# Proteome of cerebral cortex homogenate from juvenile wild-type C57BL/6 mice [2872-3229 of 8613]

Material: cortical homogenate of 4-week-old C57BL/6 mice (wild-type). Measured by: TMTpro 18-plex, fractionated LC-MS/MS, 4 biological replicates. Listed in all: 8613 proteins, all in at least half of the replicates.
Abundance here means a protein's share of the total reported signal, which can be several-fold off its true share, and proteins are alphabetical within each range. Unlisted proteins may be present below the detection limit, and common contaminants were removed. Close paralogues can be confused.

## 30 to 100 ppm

- Aarsd1
- Aass
- Abi3
- Acads
- Acbd6
- Actl6b
- Acyp2
- Adcy3
- Adgrl2
- Aftph
- Agap1
- Ago1
- Agtpbp1
- Ahctf1
- Aifm3
- Aimp2
- Aip
- Akap10
- Akr1b10
- Akt2
- Aldh3a2
- Anapc5
- Ankrd17
- Ankrd63
- Ap3s1
- Apoo
- Arap2
- Arf5
- Arfgap3
- Arhgef1
- Arhgef17
- Arpc4
- Ash2l
- Aspscr1
- Babam1
- Bag1
- Bcar1
- Bcl2l13
- Bcs1l
- Bles03
- Bmpr2
- Brd4
- C2cd4c
- Cacng8
- Camk2n1
- Capza1
- Carm1
- Carmil2
- Cbarp
- Cbx3
- Ccdc124
- Ccdc9
- Ccdc92
- Cd200
- Cd82
- Ces1c
- Cetn2
- Cfap36
- Chm
- Chmp1a
- Chmp2a
- Chmp2b
- Chp1
- Clec16a
- Clec2l
- Cmbl
- Cmip
- Cntn6
- Cntnap5a
- Coasy
- Cog6
- Coq9
- Cox15
- Cpsf1
- Crbn
- Crtc1
- Cryab
- Ctps1
- Ctsa
- Cyb5b
- Cyth1
- Dcc
- Dcun1d1
- Dennd4b
- Dhrs7b
- Diras1
- Dmwd
- Dnajb11
- Dnajc10
- Dnajc16
- Dnajc8
- Drg1
- Dtymk
- Dvl1
- Ech1
- Eif2a
- Eif2b1
- Eif4e
- Elavl2
- Eloc
- Emd
- Enpp2
- Eps8
- Ergic1
- Fam114a2
- Fam131b
- Fam171a1
- Fam234b
- Fam81a
- Fat1
- Fcsk
- Focad
- Frmpd3
- Frmpd4
- Frrs1l
- G3bp1
- Gabra4
- Galk1
- Gbe1
- Gemin5
- Get4
- Gfod1
- Gfra2
- Gigyf2
- Glyr1
- Gm49510
- Gmppb
- Gna11
- Gnpda2
- Gpt2
- Grpel1
- Gstz1
- Hivep2
- Hnrnpf
- Hnrnph3
- Hook1
- Hsd11b1
- Hsd17b11
- Hspbp1
- Htra2
- Igsf9b
- Il1rapl1
- Iqcb1
- Irf3
- Isoc1
- Isyna1
- Itpr2
- Jpt1
- Kcna4
- Kcnh7
- Kiaa0319l
- Kiaa1671
- Kndc1
- Kng1
- Kras
- Krt8
- Lactb2
- Lama1
- Larp4b
- Lgi2
- Lgi3
- Lhpp
- Lman2
- Lrrc57
- Lrrc8c
- Lrrtm2
- Lsm12
- Lsm14b
- Lysmd1
- Lztfl1
- Maea
- Maged1
- Magoh
- Maip1
- Manf
- Map4k5
- Map6d1
- Mapk8ip1
- Matn4
- Mctp1
- Mgrn1
- Mib1
- Micall1
- Mios
- Mlc1
- Mlip
- Mlycd
- Mmab
- Mrpl13
- Mrpl15
- Mrpl4
- Msi2
- Mtap
- Mtmr3
- Mtpn
- Mtss2
- Mtx1
- Myadm
- Myl4
- Naa10
- Naa50
- Ncbp1
- Nckap1l
- Ncs1
- Ndrg1
- Ngly1
- Nkiras1
- Nlgn4l
- Nnt
- Nolc1
- Nrbp1
- Nsmf
- Nt5c2
- Nup153
- Nup54
- Os9
- Pacs2
- Paip1
- Pals1
- Pcdh19
- Pcm1
- Pcsk2
- Pcyt1a
- Pdcd5
- Pde4a
- Pdk1
- Pex19
- Phka1
- Pick1
- Pigs
- Plcxd3
- Plgrkt
- Plppr2
- Pls1
- Poldip2
- Ppat
- Ppm1b
- Ppp1r10
- Prom1
- Psma2
- Pten
- Ptma
- Ptp4a2
- Ptpn1
- Ptprg
- Ptprt
- Pycr3
- R3hdm2
- Rab22a
- Rab31
- Rab6b
- Rab8b
- Rabgap1l
- Rae1
- Ralbp1
- Ranbp1
- Ranbp6
- Ranbp9
- Rap1a
- Rap2b
- Rbm12
- Rbsn
- Rcc2
- Rftn2
- Rhot2
- Ric8a
- Rpap3
- Rpl9
- Rps25
- Rragb
- Rsu1
- RtcA
- Ryr3
- Safb2
- Sardh
- Sars2
- Sash1
- Scg3
- Scpep1
- Seh1l
- Sel1l
- Sema4a
- Sepsecs
- Serpina3b
- Serpinc1
- Serpini1
- Sh3bgrl
- Sh3pxd2a
- Shfl
- Shisa6
- Slc25a18
- Slc38a3
- Slc4a1
- Slc4a3
- Slc4a8
- Slc7a8
- Slit2
- Slitrk1
- Smarca2
- Smcr8
- Snrk
- Snrpb/Snrpn
- Snx32
- Sorcs3
- Spart
- Spryd4
- Ssh2
- Stambp
- Stat1
- Stk4
- Strip2
- Stt3a
- Stxbp6
- Surf4
- Sympk
- Syngr3
- Synm
- Tbc1d15
- Tbc1d23
- Tbca
- Tbcc
- Tbl1xr1
- Tbl2
- Tbrg4
- Th
- Them6
- Tiam2
- Timm13
- Tkfc
- Tmcc2
- Tmem30a
- Tmem63b
- Tmx4
- Top3b
- Tpd52
- Trappc13
- Trappc3
- Trappc4
- Tsnax
- Tspyl4
- Ttc19
- Ttc3
- Tub
- Tubb2b
- U2af1
- Uap1
- Ubp1
- Ubxn4
- Upf3b
- Uqcr10
- Usp35
- Usp39
- Vezt
- Vps36
- Vps4b
- Wwc2
- Zc3h18
- Zyx